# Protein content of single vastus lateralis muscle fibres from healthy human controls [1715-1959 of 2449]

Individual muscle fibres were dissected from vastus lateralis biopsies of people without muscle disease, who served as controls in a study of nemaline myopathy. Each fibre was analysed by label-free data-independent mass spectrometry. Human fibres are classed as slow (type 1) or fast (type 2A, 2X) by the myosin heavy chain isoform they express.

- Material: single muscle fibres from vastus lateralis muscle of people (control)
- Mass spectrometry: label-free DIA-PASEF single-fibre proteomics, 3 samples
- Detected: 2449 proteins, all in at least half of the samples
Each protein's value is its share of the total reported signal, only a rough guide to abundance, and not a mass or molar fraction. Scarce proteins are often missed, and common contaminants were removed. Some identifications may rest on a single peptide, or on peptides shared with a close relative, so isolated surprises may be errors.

| Rank | Gene name | Accession | Description | Share (ppm) | Detected in |
| --- | --- | --- | --- | --- | --- |
| 1715 | PTER | Q96BW5 | N-acetyltaurine hydrolase | 19 | 3/3 |
| 1716 | RPS27 | P42677 | Small ribosomal subunit protein eS27 | 19 | 3/3 |
| 1717 | MAT2A | P31153 | S-adenosylmethionine synthase isoform type-2 | 19 | 3/3 |
| 1718 | LRPAP1 | P30533 | Alpha-2-macroglobulin receptor-associated protein | 19 | 3/3 |
| 1719 | IPO7 | O95373 | Importin-7 | 19 | 3/3 |
| 1720 | TMX3 | Q96JJ7 | Protein disulfide-isomerase TMX3 | 19 | 3/3 |
| 1721 | UBE2R2 | Q712K3 | Ubiquitin-conjugating enzyme E2 R2 | 19 | 3/3 |
| 1722 | GOLPH3 | Q9H4A6 | Golgi phosphoprotein 3 | 19 | 3/3 |
| 1723 | BCKDHB | P21953 | 2-oxoisovalerate dehydrogenase subunit beta, mitochondrial | 19 | 3/3 |
| 1724 | HYOU1 | Q9Y4L1 | Hypoxia up-regulated protein 1 | 19 | 3/3 |
| 1725 | HMGCL | P35914 | Hydroxymethylglutaryl-CoA lyase, mitochondrial | 19 | 3/3 |
| 1726 | OXCT1 | P55809 | Succinyl-CoA:3-ketoacid coenzyme A transferase 1, mitochondrial | 19 | 3/3 |
| 1727 | SNX15 | Q9NRS6 | Sorting nexin-15 | 19 | 3/3 |
| 1728 | NDUFAF7 | Q7L592 | Protein arginine methyltransferase NDUFAF7, mitochondrial | 19 | 3/3 |
| 1729 | RPS2 | P15880 | Small ribosomal subunit protein uS5 | 19 | 3/3 |
| 1730 | MKRN2 | Q9H000 | E3 ubiquitin-protein ligase makorin-2 | 19 | 3/3 |
| 1731 | PFDN5 | Q99471 | Prefoldin subunit 5 | 19 | 3/3 |
| 1732 | CTSA | P10619 | Lysosomal protective protein | 19 | 3/3 |
| 1733 | PITPNB | P48739 | Phosphatidylinositol transfer protein beta isoform | 19 | 3/3 |
| 1734 | HMGB1 | P09429 | High mobility group protein B1 | 19 | 3/3 |
| 1735 | STRN3 | Q13033 | Striatin-3 | 19 | 3/3 |
| 1736 | NCEH1 | Q6PIU2 | Neutral cholesterol ester hydrolase 1 | 19 | 3/3 |
| 1737 | HDHD3 | Q9BSH5 | Haloacid dehalogenase-like hydrolase domain-containing protein 3 | 19 | 3/3 |
| 1738 | SCPEP1 | Q9HB40 | Retinoid-inducible serine carboxypeptidase | 19 | 3/3 |
| 1739 | TPD52 | P55327 | Tumor protein D52 | 19 | 3/3 |
| 1740 | C1S | P09871 | Complement C1s subcomponent | 19 | 3/3 |
| 1741 | C4BPB | P20851 | C4b-binding protein beta chain | 19 | 3/3 |
| 1742 | DNAJA4 | Q8WW22 | DnaJ homolog subfamily A member 4 | 19 | 3/3 |
| 1743 | PPP2CA | P67775 | Serine/threonine-protein phosphatase 2A catalytic subunit alpha isoform | 19 | 3/3 |
| 1744 | TBCC | Q15814 | Tubulin-specific chaperone C | 19 | 3/3 |
| 1745 | TOR1AIP1 | Q5JTV8 | Torsin-1A-interacting protein 1 | 19 | 3/3 |
| 1746 | PSME3 | P61289 | Proteasome activator complex subunit 3 | 19 | 3/3 |
| 1747 | SNAP23 | O00161 | Synaptosomal-associated protein 23 | 19 | 3/3 |
| 1748 | EGLN1 | Q9GZT9 | Egl nine homolog 1 | 19 | 3/3 |
| 1749 | IGHV3-30 | P01768 | Immunoglobulin heavy variable 3-30 | 19 | 3/3 |
| 1750 | CPT1B | Q92523 | Carnitine O-palmitoyltransferase 1, muscle isoform | 19 | 3/3 |
| 1751 | RAB14 | P61106 | Ras-related protein Rab-14 | 19 | 3/3 |
| 1752 | RWDD1 | Q9H446 | RWD domain-containing protein 1 | 19 | 3/3 |
| 1753 | CSNK2A1 | P68400 | Casein kinase II subunit alpha | 19 | 3/3 |
| 1754 | TKFC | Q3LXA3 | Triokinase/FMN cyclase | 19 | 3/3 |
| 1755 | MRPL45 | Q9BRJ2 | Large ribosomal subunit protein mL45 | 19 | 3/3 |
| 1756 | MTCH2 | Q9Y6C9 | Mitochondrial carrier homolog 2 | 19 | 3/3 |
| 1757 | MRPS22 | P82650 | Small ribosomal subunit protein mS22 | 19 | 3/3 |
| 1758 | MANF | P55145 | Mesencephalic astrocyte-derived neurotrophic factor | 19 | 3/3 |
| 1759 | NRBP1 | Q9UHY1 | Nuclear receptor-binding protein | 19 | 3/3 |
| 1760 | DEFA1B | DEFA1B |  | 19 | 3/3 |
| 1761 | DRG1 | Q9Y295 | Developmentally-regulated GTP-binding protein 1 | 19 | 3/3 |
| 1762 | SUGT1 | Q9Y2Z0 | Protein SGT1 homolog | 19 | 3/3 |
| 1763 | RPL8 | P62917 | Large ribosomal subunit protein uL2 | 19 | 2/3 |
| 1764 | F13A1 | P00488 | Coagulation factor XIII A chain | 19 | 3/3 |
| 1765 | PEPD | P12955 | Xaa-Pro dipeptidase | 19 | 3/3 |
| 1766 | MTDH | Q86UE4 | Protein LYRIC | 18 | 3/3 |
| 1767 | TRIM28 | Q13263 | Transcription intermediary factor 1-beta | 18 | 3/3 |
| 1768 | MTFR1L | Q9H019 | Mitochondrial fission regulator 1-like | 18 | 3/3 |
| 1769 | CPS1 | P31327 | Carbamoyl-phosphate synthase [ammonia], mitochondrial | 18 | 3/3 |
| 1770 | HNRNPAB | Q99729 | Heterogeneous nuclear ribonucleoprotein A/B | 18 | 3/3 |
| 1771 | NXN | Q6DKJ4 | Nucleoredoxin | 18 | 3/3 |
| 1772 | USP15 | Q9Y4E8 | Ubiquitin carboxyl-terminal hydrolase 15 | 18 | 3/3 |
| 1773 | GBP2 | P32456 | Guanylate-binding protein 2 | 18 | 3/3 |
| 1774 | DDI2 | Q5TDH0 | Protein DDI1 homolog 2 | 18 | 3/3 |
| 1775 | MGST2 | Q99735 | Microsomal glutathione S-transferase 2 | 18 | 3/3 |
| 1776 | ILF2 | Q12905 | Interleukin enhancer-binding factor 2 | 18 | 3/3 |
| 1777 | MYL9 | P24844 | Myosin regulatory light polypeptide 9 | 18 | 3/3 |
| 1778 | PPIC | P45877 | Peptidyl-prolyl cis-trans isomerase C | 18 | 3/3 |
| 1779 | ITIH5 | Q86UX2 | Inter-alpha-trypsin inhibitor heavy chain H5 | 18 | 3/3 |
| 1780 | VWA8 | A3KMH1 | von Willebrand factor A domain-containing protein 8 | 18 | 3/3 |
| 1781 | PPP2R5A | Q15172 | Serine/threonine-protein phosphatase 2A 56 kDa regulatory subunit alpha isoform | 18 | 3/3 |
| 1782 | PAFAH1B2 | P68402 | Platelet-activating factor acetylhydrolase IB subunit alpha2 | 18 | 3/3 |
| 1783 | NPM1 | P06748 | Nucleophosmin | 18 | 3/3 |
| 1784 | TRIM55 | Q9BYV6 | Tripartite motif-containing protein 55 | 18 | 3/3 |
| 1785 | DPT | Q07507 | Dermatopontin | 18 | 2/3 |
| 1786 | TMUB1 | Q9BVT8 | Transmembrane and ubiquitin-like domain-containing protein 1 | 18 | 3/3 |
| 1787 | SLC9A3R2 | SLC9A3R2 |  | 18 | 3/3 |
| 1788 | TECR | Q9NZ01 | Very-long-chain enoyl-CoA reductase | 18 | 3/3 |
| 1789 | TUBB2A | Q13885 | Tubulin beta-2A chain | 18 | 3/3 |
| 1790 | ALDOC | P09972 | Fructose-bisphosphate aldolase C | 18 | 3/3 |
| 1791 | COPS5 | Q92905 | COP9 signalosome complex subunit 5 | 18 | 3/3 |
| 1792 | DCUN1D1 | Q96GG9 | DCN1-like protein 1 | 18 | 3/3 |
| 1793 | CAND1 | Q86VP6 | Cullin-associated NEDD8-dissociated protein 1 | 18 | 3/3 |
| 1794 | RPN2 | P04844 | Dolichyl-diphosphooligosaccharide--protein glycosyltransferase subunit 2 | 18 | 3/3 |
| 1795 | PMPCA | Q10713 | Mitochondrial-processing peptidase subunit alpha | 18 | 3/3 |
| 1796 | TXN2 | Q99757 | Thioredoxin, mitochondrial | 18 | 3/3 |
| 1797 | TRIAP1 | O43715 | TP53-regulated inhibitor of apoptosis 1 | 18 | 3/3 |
| 1798 | DOHH | Q9BU89 | Deoxyhypusine hydroxylase | 18 | 3/3 |
| 1799 | SNX2 | O60749 | Sorting nexin-2 | 18 | 3/3 |
| 1800 | APOH | P02749 | Beta-2-glycoprotein 1 | 18 | 3/3 |
| 1801 | SFXN1 | Q9H9B4 | Sideroflexin-1 | 18 | 3/3 |
| 1802 | COASY | Q13057 | Bifunctional coenzyme A synthase | 18 | 3/3 |
| 1803 | HLA-E | P13747 | HLA class I histocompatibility antigen, alpha chain E | 18 | 3/3 |
| 1804 | CTBP1 | Q13363 | C-terminal-binding protein 1 | 18 | 3/3 |
| 1805 | STT3B | Q8TCJ2 | Dolichyl-diphosphooligosaccharide--protein glycosyltransferase subunit STT3B | 18 | 3/3 |
| 1806 | EFEMP1 | Q12805 | EGF-containing fibulin-like extracellular matrix protein 1 | 18 | 3/3 |
| 1807 | CASP3 | P42574 | Caspase-3 | 18 | 3/3 |
| 1808 | PDE12 | Q6L8Q7 | 2',5'-phosphodiesterase 12 | 18 | 3/3 |
| 1809 | ACTN4 | O43707 | Alpha-actinin-4 | 18 | 3/3 |
| 1810 | NR3C1 | P04150 | Glucocorticoid receptor | 17 | 3/3 |
| 1811 | NDUFA3 | O95167 | NADH dehydrogenase [ubiquinone] 1 alpha subcomplex subunit 3 | 17 | 3/3 |
| 1812 | GUSB | P08236 | Beta-glucuronidase | 17 | 3/3 |
| 1813 | AKR1C2 | P52895 | Aldo-keto reductase family 1 member C2 | 17 | 3/3 |
| 1814 | RANBP9 | Q96S59 | Ran-binding protein 9 | 17 | 3/3 |
| 1815 | PPP2R3A | Q06190 | Serine/threonine-protein phosphatase 2A regulatory subunit B'' subunit alpha | 17 | 3/3 |
| 1816 | DHRS7B | Q6IAN0 | Dehydrogenase/reductase SDR family member 7B | 17 | 3/3 |
| 1817 | FBLN2 | P98095 | Fibulin-2 | 17 | 3/3 |
| 1818 | RBM39 | Q14498 | RNA-binding protein 39 | 17 | 3/3 |
| 1819 | MECP2 | P51608 | Methyl-CpG-binding protein 2 | 17 | 3/3 |
| 1820 | NT5DC1 | Q5TFE4 | 5'-nucleotidase domain-containing protein 1 | 17 | 3/3 |
| 1821 | HSD17B8 | Q92506 | (3R)-3-hydroxyacyl-CoA dehydrogenase | 17 | 3/3 |
| 1822 | PPP1R12A | O14974 | Protein phosphatase 1 regulatory subunit 12A | 17 | 3/3 |
| 1823 | PGRMC1 | O00264 | Membrane-associated progesterone receptor component 1 | 17 | 3/3 |
| 1824 | AGPS | O00116 | Alkyldihydroxyacetonephosphate synthase, peroxisomal | 17 | 3/3 |
| 1825 | PDF | Q9HBH1 | Peptide deformylase, mitochondrial | 17 | 3/3 |
| 1826 | UQCR11 | O14957 | Cytochrome b-c1 complex subunit 10 | 17 | 3/3 |
| 1827 | GABARAPL2 | P60520 | Gamma-aminobutyric acid receptor-associated protein-like 2 | 17 | 3/3 |
| 1828 | IGHM | P01871 | Immunoglobulin heavy constant mu | 17 | 3/3 |
| 1829 | DNAJC9 | Q8WXX5 | DnaJ homolog subfamily C member 9 | 17 | 3/3 |
| 1830 | PIP4K2B | P78356 | Phosphatidylinositol 5-phosphate 4-kinase type-2 beta | 17 | 3/3 |
| 1831 | LASP1 | Q14847 | LIM and SH3 domain protein 1 | 17 | 3/3 |
| 1832 | PPTC7 | Q8NI37 | Protein phosphatase PTC7 homolog | 17 | 3/3 |
| 1833 | PPM1G | O15355 | Protein phosphatase 1G | 17 | 3/3 |
| 1834 | TP53BP1 | Q12888 | TP53-binding protein 1 | 17 | 3/3 |
| 1835 | RRBP1 | Q9P2E9 | Ribosome-binding protein 1 | 17 | 3/3 |
| 1836 | TMEM123 | Q8N131 | Porimin | 17 | 3/3 |
| 1837 | TACO1 | Q9BSH4 | Translational activator of cytochrome c oxidase 1 | 17 | 3/3 |
| 1838 | CCDC51 | Q96ER9 | Mitochondrial potassium channel | 17 | 3/3 |
| 1839 | NT5C | Q8TCD5 | 5'(3')-deoxyribonucleotidase, cytosolic type | 17 | 3/3 |
| 1840 | CLYBL | Q8N0X4 | Citramalyl-CoA lyase, mitochondrial | 17 | 3/3 |
| 1841 | MTARC2 | Q969Z3 | Mitochondrial amidoxime reducing component 2 | 17 | 3/3 |
| 1842 | SNRNP70 | P08621 | U1 small nuclear ribonucleoprotein 70 kDa | 17 | 3/3 |
| 1843 | PRKG1 | Q13976 | cGMP-dependent protein kinase 1 | 17 | 3/3 |
| 1844 | IDI1 | Q13907 | Isopentenyl-diphosphate Delta-isomerase 1 | 17 | 3/3 |
| 1845 | NUDT5 | Q9UKK9 | ADP-sugar pyrophosphatase | 17 | 3/3 |
| 1846 | ATP1B1 | P05026 | Sodium/potassium-transporting ATPase subunit beta-1 | 17 | 3/3 |
| 1847 | NADK2 | Q4G0N4 | NAD kinase 2, mitochondrial | 17 | 3/3 |
| 1848 | SYNGR1 | O43759 | Synaptogyrin-1 | 17 | 3/3 |
| 1849 | ECHDC3 | Q96DC8 | Enoyl-CoA hydratase domain-containing protein 3, mitochondrial | 17 | 3/3 |
| 1850 | PRKAR1B | P31321 | cAMP-dependent protein kinase type I-beta regulatory subunit | 16 | 3/3 |
| 1851 | MRPL39 | Q9NYK5 | Large ribosomal subunit protein mL39 | 16 | 3/3 |
| 1852 | SUN1 | O94901 | SUN domain-containing protein 1 | 16 | 3/3 |
| 1853 | SERPINH1 | P50454 | Serpin H1 | 16 | 3/3 |
| 1854 | CTNNB1 | P35222 | Catenin beta-1 | 16 | 3/3 |
| 1855 | RPL3L | Q92901 | Ribosomal protein uL3-like | 16 | 3/3 |
| 1856 | METTL7A | METTL7A |  | 16 | 3/3 |
| 1857 | PRMT1 | Q99873 | Protein arginine N-methyltransferase 1 | 16 | 3/3 |
| 1858 | GART | P22102 | Trifunctional purine biosynthetic protein adenosine-3 | 16 | 3/3 |
| 1859 | HNRNPA0 | Q13151 | Heterogeneous nuclear ribonucleoprotein A0 | 16 | 2/3 |
| 1860 | MCM2 | P49736 | DNA replication licensing factor MCM2 | 16 | 2/3 |
| 1861 | COPZ1 | P61923 | Coatomer subunit zeta-1 | 16 | 3/3 |
| 1862 | RPL24 | P83731 | Large ribosomal subunit protein eL24 | 16 | 3/3 |
| 1863 | TRIM63 | Q969Q1 | E3 ubiquitin-protein ligase TRIM63 | 16 | 3/3 |
| 1864 | UBE4A | Q14139 | Ubiquitin conjugation factor E4 A | 16 | 3/3 |
| 1865 | DNAJC11 | Q9NVH1 | DnaJ homolog subfamily C member 11 | 16 | 3/3 |
| 1866 | MIPEP | Q99797 | Mitochondrial intermediate peptidase | 16 | 3/3 |
| 1867 | GFM2 | Q969S9 | Ribosome-releasing factor 2, mitochondrial | 16 | 3/3 |
| 1868 | SCRN3 | Q0VDG4 | Secernin-3 | 16 | 3/3 |
| 1869 | PC | P11498 | Pyruvate carboxylase, mitochondrial | 16 | 3/3 |
| 1870 | RGCC | Q9H4X1 | Regulator of cell cycle RGCC | 16 | 3/3 |
| 1871 | MRPL13 | Q9BYD1 | Large ribosomal subunit protein uL13m | 16 | 3/3 |
| 1872 | PIN4 | Q9Y237 | Peptidyl-prolyl cis-trans isomerase NIMA-interacting 4 | 16 | 3/3 |
| 1873 | IGHG4 | P01861 | Immunoglobulin heavy constant gamma 4 | 16 | 3/3 |
| 1874 | PPM1A | P35813 | Protein phosphatase 1A | 16 | 3/3 |
| 1875 | NUDC | Q9Y266 | Nuclear migration protein nudC | 16 | 3/3 |
| 1876 | AP2A2 | O94973 | AP-2 complex subunit alpha-2 | 16 | 3/3 |
| 1877 | SETD3 | Q86TU7 | Actin-histidine N-methyltransferase | 16 | 3/3 |
| 1878 | FAH | P16930 | Fumarylacetoacetase | 16 | 3/3 |
| 1879 | DHRS7C | A6NNS2 | Dehydrogenase/reductase SDR family member 7C | 16 | 3/3 |
| 1880 | ADD3 | Q9UEY8 | Gamma-adducin | 16 | 2/3 |
| 1881 | NUDT16L1 | Q9BRJ7 | Tudor-interacting repair regulator protein | 16 | 3/3 |
| 1882 | CLPP | Q16740 | ATP-dependent Clp protease proteolytic subunit, mitochondrial | 16 | 3/3 |
| 1883 | SSB | P05455 | Lupus La protein | 16 | 3/3 |
| 1884 | VPS29 | Q9UBQ0 | Vacuolar protein sorting-associated protein 29 | 16 | 3/3 |
| 1885 | COL1A1 | P02452 | Collagen alpha-1(I) chain | 16 | 3/3 |
| 1886 | NUP93 | Q8N1F7 | Nuclear pore complex protein Nup93 | 16 | 3/3 |
| 1887 | RABGEF1 | Q9UJ41 | Rab5 GDP/GTP exchange factor | 16 | 3/3 |
| 1888 | GFPT1 | Q06210 | Glutamine--fructose-6-phosphate aminotransferase [isomerizing] 1 | 15 | 3/3 |
| 1889 | DDAH2 | O95865 | Putative hydrolase DDAH2 | 15 | 3/3 |
| 1890 | GALM | Q96C23 | Galactose mutarotase | 15 | 3/3 |
| 1891 | MCCC1 | Q96RQ3 | Methylcrotonoyl-CoA carboxylase subunit alpha, mitochondrial | 15 | 3/3 |
| 1892 | SNAPIN | O95295 | SNARE-associated protein Snapin | 15 | 3/3 |
| 1893 | NHLRC2 | Q8NBF2 | NHL repeat-containing protein 2 | 15 | 3/3 |
| 1894 | HINT2 | Q9BX68 | Adenosine 5'-monophosphoramidase HINT2 | 15 | 3/3 |
| 1895 | ATP6V1E1 | P36543 | V-type proton ATPase subunit E 1 | 15 | 3/3 |
| 1896 | IGFN1 | Q86VF2 | Immunoglobulin-like and fibronectin type III domain-containing protein 1 | 15 | 3/3 |
| 1897 | SEPTIN2 | Q15019 | Septin-2 | 15 | 3/3 |
| 1898 | RHOC | P08134 | Rho-related GTP-binding protein RhoC | 15 | 3/3 |
| 1899 | NTPCR | Q9BSD7 | Cancer-related nucleoside-triphosphatase | 15 | 3/3 |
| 1900 | COL4A1 | P02462 | Collagen alpha-1(IV) chain | 15 | 3/3 |
| 1901 | SMNDC1 | O75940 | Survival of motor neuron-related-splicing factor 30 | 15 | 3/3 |
| 1902 | AKAP13 | Q12802 | A-kinase anchor protein 13 | 15 | 3/3 |
| 1903 | GALNS | P34059 | N-acetylgalactosamine-6-sulfatase | 15 | 3/3 |
| 1904 | ADSS2 | P30520 | Adenylosuccinate synthetase isozyme 2 | 15 | 3/3 |
| 1905 | HOOK3 | Q86VS8 | Protein Hook homolog 3 | 15 | 3/3 |
| 1906 | MYG1 | Q9HB07 | MYG1 exonuclease | 15 | 3/3 |
| 1907 | UBQLN4 | Q9NRR5 | Ubiquilin-4 | 15 | 3/3 |
| 1908 | NAPRT | Q6XQN6 | Nicotinate phosphoribosyltransferase | 15 | 3/3 |
| 1909 | PGAM1 | P18669 | Phosphoglycerate mutase 1 | 15 | 3/3 |
| 1910 | DDX3X | O00571 | ATP-dependent RNA helicase DDX3X | 15 | 2/3 |
| 1911 | PLBD2 | Q8NHP8 | Putative phospholipase B-like 2 | 15 | 3/3 |
| 1912 | YWHAQ | P27348 | 14-3-3 protein theta | 15 | 3/3 |
| 1913 | BTD | P43251 | Biotinidase | 15 | 3/3 |
| 1914 | STAU1 | O95793 | Double-stranded RNA-binding protein Staufen homolog 1 | 15 | 3/3 |
| 1915 | DKC1 | O60832 | H/ACA ribonucleoprotein complex subunit DKC1 | 15 | 3/3 |
| 1916 | CKAP5 | Q14008 | Cytoskeleton-associated protein 5 | 15 | 3/3 |
| 1917 | UBQLN1 | Q9UMX0 | Ubiquilin-1 | 15 | 3/3 |
| 1918 | NLRX1 | Q86UT6 | NLR family member X1 | 15 | 3/3 |
| 1919 | SARS1 | P49591 | Serine--tRNA ligase, cytoplasmic | 15 | 3/3 |
| 1920 | VPS35 | Q96QK1 | Vacuolar protein sorting-associated protein 35 | 15 | 3/3 |
| 1921 | CPPED1 | Q9BRF8 | Serine/threonine-protein phosphatase CPPED1 | 15 | 3/3 |
| 1922 | RNASE3 | P12724 | Eosinophil cationic protein | 15 | 3/3 |
| 1923 | SPAG7 | O75391 | Sperm-associated antigen 7 | 15 | 3/3 |
| 1924 | EIF5B | O60841 | Eukaryotic translation initiation factor 5B | 15 | 3/3 |
| 1925 | IQGAP1 | P46940 | Ras GTPase-activating-like protein IQGAP1 | 15 | 3/3 |
| 1926 | PUS1 | Q9Y606 | Pseudouridylate synthase 1 homolog | 15 | 3/3 |
| 1927 | STYXL2 | Q5VZP5 | Serine/threonine/tyrosine-interacting-like protein 2 | 15 | 3/3 |
| 1928 | CCDC134 | Q9H6E4 | Coiled-coil domain-containing protein 134 | 15 | 3/3 |
| 1929 | ARL16 | Q0P5N6 | ADP-ribosylation factor-like protein 16 | 15 | 3/3 |
| 1930 | TNXB | P22105 | Tenascin-X | 15 | 3/3 |
| 1931 | PRKRA | O75569 | Interferon-inducible double-stranded RNA-dependent protein kinase activator A | 15 | 3/3 |
| 1932 | MAP2K4 | P45985 | Dual specificity mitogen-activated protein kinase kinase 4 | 15 | 3/3 |
| 1933 | MTPN | P58546 | Myotrophin | 15 | 3/3 |
| 1934 | CARM1 | Q86X55 | Histone-arginine methyltransferase CARM1 | 15 | 3/3 |
| 1935 | ADPRS | Q9NX46 | ADP-ribosylhydrolase ARH3 | 15 | 3/3 |
| 1936 | SAE1 | Q9UBE0 | SUMO-activating enzyme subunit 1 | 15 | 3/3 |
| 1937 | PTCD3 | Q96EY7 | Small ribosomal subunit protein mS39 | 15 | 3/3 |
| 1938 | CFI | P05156 | Complement factor I | 15 | 3/3 |
| 1939 | PREPL | Q4J6C6 | Prolyl endopeptidase-like | 14 | 3/3 |
| 1940 | TMX2 | Q9Y320 | Thioredoxin-related transmembrane protein 2 | 14 | 3/3 |
| 1941 | CPNE3 | O75131 | Copine-3 | 14 | 3/3 |
| 1942 | BABAM1 | Q9NWV8 | BRISC and BRCA1-A complex member 1 | 14 | 3/3 |
| 1943 | PMM2 | O15305 | Phosphomannomutase 2 | 14 | 3/3 |
| 1944 | PI16 | Q6UXB8 | Peptidase inhibitor 16 | 14 | 3/3 |
| 1945 | DPP7 | Q9UHL4 | Dipeptidyl peptidase 2 | 14 | 3/3 |
| 1946 | TATDN3 | Q17R31 | Deoxyribonuclease TATDN3 | 14 | 3/3 |
| 1947 | WARS2 | Q9UGM6 | Tryptophan--tRNA ligase, mitochondrial | 14 | 3/3 |
| 1948 | COX7A2L | O14548 | Cytochrome c oxidase subunit 7A2-like, mitochondrial | 14 | 3/3 |
| 1949 | ADIPOQ | Q15848 | Adiponectin | 14 | 3/3 |
| 1950 | SCFD2 | Q8WU76 | Sec1 family domain-containing protein 2 | 14 | 3/3 |
| 1951 | GNAQ | P50148 | Guanine nucleotide-binding protein G(q) subunit alpha | 14 | 3/3 |
| 1952 | ABCF1 | Q8NE71 | ATP-binding cassette sub-family F member 1 | 14 | 3/3 |
| 1953 | DUSP29 | Q68J44 | Dual specificity phosphatase 29 | 14 | 3/3 |
| 1954 | MRPS15 | P82914 | Small ribosomal subunit protein uS15m | 14 | 3/3 |
| 1955 | DNAJA3 | Q96EY1 | DnaJ homolog subfamily A member 3, mitochondrial | 14 | 3/3 |
| 1956 | NUCB2 | P80303 | Nucleobindin-2 | 14 | 3/3 |
| 1957 | FILIP1L | Q4L180 | Filamin A-interacting protein 1-like | 14 | 3/3 |
| 1958 | CORO1C | Q9ULV4 | Coronin-1C | 14 | 3/3 |
| 1959 | CAPZA1 | P52907 | F-actin-capping protein subunit alpha-1 | 14 | 3/3 |